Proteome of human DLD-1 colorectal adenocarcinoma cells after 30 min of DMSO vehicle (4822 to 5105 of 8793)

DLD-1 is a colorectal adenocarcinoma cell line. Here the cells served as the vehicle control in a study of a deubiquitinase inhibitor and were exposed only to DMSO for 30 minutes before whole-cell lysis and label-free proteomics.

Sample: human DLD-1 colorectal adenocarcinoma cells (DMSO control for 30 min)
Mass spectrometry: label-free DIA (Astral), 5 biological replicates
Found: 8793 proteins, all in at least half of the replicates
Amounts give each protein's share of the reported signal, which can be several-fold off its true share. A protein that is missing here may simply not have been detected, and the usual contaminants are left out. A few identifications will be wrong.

Rank	Gene	Abundance (ppm)	Detected in
4822	KNTC1	11	5/5
4823	EEFSEC	11	5/5
4824	MAPK8	11	5/5
4825	AKAP17A	11	5/5
4826	TBC1D17	11	5/5
4827	PYGL	11	5/5
4828	DAXX	11	5/5
4829	CASKIN2	11	5/5
4830	CCNH	11	5/5
4831	OGFOD3	11	5/5
4832	MST1R	11	5/5
4833	VPS50	11	5/5
4834	SMAD4	11	5/5
4835	KIF3A	11	5/5
4836	SLC25A29	11	5/5
4837	FYCO1	11	5/5
4838	SUDS3	11	5/5
4839	P4HTM	11	5/5
4840	TJAP1	11	5/5
4841	SERPING1	11	5/5
4842	CCPG1	11	5/5
4843	REPIN1	11	5/5
4844	DSN1	11	5/5
4845	ZC3H7A	11	5/5
4846	ITPRID2	11	5/5
4847	RSBN1L	11	5/5
4848	STING1	11	5/5
4849	ACADS	11	5/5
4850	TP53BP2	11	5/5
4851	ARL2BP	11	5/5
4852	SIRT5	11	5/5
4853	CAMSAP3	11	5/5
4854	BLOC1S5	11	5/5
4855	ZNF24	11	5/5
4856	SDHAF2	11	5/5
4857	DNAJB9	11	5/5
4858	POGK	11	5/5
4859	PTPRF	11	5/5
4860	PDK3	11	5/5
4861	DIAPH3	11	5/5
4862	OSBPL10	11	5/5
4863	FN1	11	5/5
4864	RAB20	11	5/5
4865	FHIP2A	11	5/5
4866	AMMECR1	11	5/5
4867	TCIRG1	11	5/5
4868	FUT8	11	5/5
4869	SMC5	11	5/5
4870	BICD2	11	5/5
4871	INTS12	11	5/5
4872	STXBP5	11	5/5
4873	TADA2B	11	5/5
4874	ERCC4	11	5/5
4875	MIER1	11	5/5
4876	FUT1	11	5/5
4877	MOCS2	11	5/5
4878	FAM111A	11	5/5
4879	EMC9	11	5/5
4880	VIPAS39	11	5/5
4881	UBL7	11	5/5
4882	LXN	11	5/5
4883	LARP1B	11	5/5
4884	RPS6KA5	11	5/5
4885	HEMK2	11	5/5
4886	KANK1	11	5/5
4887	MACO1	11	5/5
4888	DNMBP	11	5/5
4889	MED24	11	5/5
4890	EPS8	11	5/5
4891	ISCA1	11	5/5
4892	EIF1	11	5/5
4893	MT1F	11	5/5
4894	CDC37L1	11	5/5
4895	EXOG	11	5/5
4896	TRAPPC10	11	5/5
4897	BDH2	11	5/5
4898	ERCC6L	11	5/5
4899	PTPN9	11	5/5
4900	VPS41	11	5/5
4901	CHMP4C	11	5/5
4902	CCDC90B	11	5/5
4903	ELP6	11	5/5
4904	TMED8	11	5/5
4905	MAP7D1	11	5/5
4906	FGFRL1	11	5/5
4907	RABL3	11	5/5
4908	TAF5	11	5/5
4909	GLIPR2	11	5/5
4910	FRA10AC1	11	5/5
4911	PGPEP1	11	5/5
4912	YBEY	11	5/5
4913	EPG5	11	5/5
4914	RAB11FIP5	11	5/5
4915	COL6A1	11	5/5
4916	UNK	11	5/5
4917	SGTB	11	5/5
4918	ACYP2	11	5/5
4919	NCS1	11	5/5
4920	PLCG2	11	5/5
4921	RAD18	11	5/5
4922	MMP24OS	11	5/5
4923	RPS6KA4	11	5/5
4924	EXTL2	11	5/5
4925	DECR2	11	5/5
4926	LRATD2	11	5/5
4927	SC5D	11	5/5
4928	TRABD	11	5/5
4929	PIP4K2B	11	5/5
4930	BRCA1	11	5/5
4931	EDEM3	11	5/5
4932	CD82	11	5/5
4933	MED6	11	5/5
4934	HMGXB4	11	5/5
4935	GDAP1	11	5/5
4936	IRAK4	11	5/5
4937	NF2	11	5/5
4938	TSC2	11	5/5
4939	ZNF629	11	5/5
4940	SLC25A40	11	5/5
4941	ALG10B	11	5/5
4942	MZT2B	11	5/5
4943	CAMK2G	11	5/5
4944	SLC25A32	11	5/5
4945	GPR180	11	5/5
4946	ATXN7L3B	11	5/5
4947	CCDC97	11	5/5
4948	CDK5RAP1	11	5/5
4949	POSTN	11	5/5
4950	ME3	11	5/5
4951	GJB2	11	5/5
4952	GCC1	11	5/5
4953	CLCN3	11	5/5
4954	RAD1	11	5/5
4955	L2HGDH	11	5/5
4956	PROCR	11	5/5
4957	TGFB1I1	11	5/5
4958	MRPS33	11	5/5
4959	WDCP	11	5/5
4960	ORC6	11	5/5
4961	MMP15	11	5/5
4962	GOLT1B	11	5/5
4963	INCENP	11	5/5
4964	TCF25	11	5/5
4965	TMEM129	11	5/5
4966	BAG4	11	5/5
4967	TIMP1	11	5/5
4968	SLC12A7	11	5/5
4969	SIRT6	11	5/5
4970	MTHFSD	10	5/5
4971	MTMR3	10	5/5
4972	EDRF1	10	5/5
4973	CRACR2A	10	5/5
4974	C7orf25	10	5/5
4975	POLR3K	10	5/5
4976	WDR73	10	5/5
4977	CAMSAP2	10	5/5
4978	OSBP2	10	5/5
4979	IMPACT	10	5/5
4980	MMADHC	10	5/5
4981	ATG101	10	5/5
4982	PLEKHA5	10	5/5
4983	FAM210A	10	5/5
4984	BLOC1S2	10	5/5
4985	VAV2	10	5/5
4986	FRAS1	10	5/5
4987	DOP1B	10	5/5
4988	CEP135	10	5/5
4989	ANKZF1	10	5/5
4990	GOLGA7	10	5/5
4991	PRKAR1B	10	5/5
4992	KAT6A	10	5/5
4993	CMTR2	10	5/5
4994	MTMR9	10	5/5
4995	PMS2	10	5/5
4996	STAT5B	10	5/5
4997	ATF7	10	5/5
4998	NANP	10	5/5
4999	AMFR	10	5/5
5000	HUS1	10	5/5
5001	MIF4GD	10	5/5
5002	AP1S3	10	5/5
5003	HERC2	10	5/5
5004	C1orf174	10	5/5
5005	CCN1	10	5/5
5006	PLCH1	10	5/5
5007	MAPRE3	10	5/5
5008	RIPK2	10	5/5
5009	POLR3B	10	5/5
5010	BUB1B	10	5/5
5011	RAB3D	10	5/5
5012	POLR1H	10	5/5
5013	C1orf198	10	5/5
5014	PARS2	10	5/5
5015	DTNBP1	10	5/5
5016	SNTA1	10	4/5
5017	MED21	10	5/5
5018	NBEAL1	10	5/5
5019	KDM4B	10	5/5
5020	LRRC20	10	5/5
5021	ELP5	10	5/5
5022	NKAP	10	5/5
5023	MAP3K7	10	5/5
5024	TRIOBP	10	5/5
5025	N4BP1	10	5/5
5026	CD55	10	5/5
5027	ARAF	10	5/5
5028	EEF2K	10	5/5
5029	RBM4B	10	5/5
5030	FAM241B	10	5/5
5031	TBP	10	5/5
5032	CNOT6	10	5/5
5033	LENG9	10	5/5
5034	MED20	10	5/5
5035	DMAC2L	10	5/5
5036	MRPL21	10	5/5
5037	DGUOK	10	5/5
5038	ACTR3B	10	5/5
5039	MTMR1	10	5/5
5040	CNNM3	10	5/5
5041	CLN6	10	5/5
5042	RAB32	10	5/5
5043	SETX	10	5/5
5044	ELMO2	10	5/5
5045	BLM	10	5/5
5046	COG1	10	5/5
5047	NHSL3	10	5/5
5048	RMC1	10	5/5
5049	P3H3	10	5/5
5050	VPS37C	10	5/5
5051	SH3D19	10	5/5
5052	PIP5K1C	10	5/5
5053	HOMER1	10	5/5
5054	MAEA	10	5/5
5055	SYK	10	5/5
5056	PALLD	10	5/5
5057	FAIM	10	5/5
5058	POLR2M	10	5/5
5059	MKRN2	10	5/5
5060	MPV17	10	5/5
5061	FGD3	10	5/5
5062	RALGAPB	10	5/5
5063	IQGAP3	10	5/5
5064	MYADM	10	5/5
5065	HECTD3	10	5/5
5066	RANBP9	10	5/5
5067	SNX7	10	5/5
5068	INTS11	10	5/5
5069	TRIT1	10	5/5
5070	EYA3	10	5/5
5071	LRRC8C	10	5/5
5072	TTI1	9.9	5/5
5073	NAXD	9.9	5/5
5074	GET1	9.9	5/5
5075	PHLDA2	9.9	5/5
5076	S100PBP	9.9	5/5
5077	TNRC6B	9.9	5/5
5078	DYRK1A	9.9	5/5
5079	METTL17	9.9	5/5
5080	NAA30	9.9	5/5
5081	VMA22	9.9	5/5
5082	CSNK1G3	9.9	5/5
5083	SGPP1	9.9	5/5
5084	ARID1B	9.9	5/5
5085	APTX	9.9	5/5
5086	FOXK2	9.9	5/5
5087	LRRC57	9.9	5/5
5088	TTC33	9.9	5/5
5089	LDAH	9.9	5/5
5090	CAMSAP1	9.9	5/5
5091	TNKS	9.9	5/5
5092	CACHD1	9.9	5/5
5093	ERLEC1	9.9	5/5
5094	CIZ1	9.9	5/5
5095	CHTF18	9.9	5/5
5096	SH3PXD2B	9.9	5/5
5097	MRPS21	9.9	5/5
5098	MSI1	9.9	5/5
5099	NEK7	9.9	5/5
5100	XPA	9.8	5/5
5101	SPAG1	9.8	5/5
5102	RIGI	9.8	5/5
5103	TDRD7	9.8	5/5
5104	SPIN1	9.8	5/5
5105	DOCK1	9.8	5/5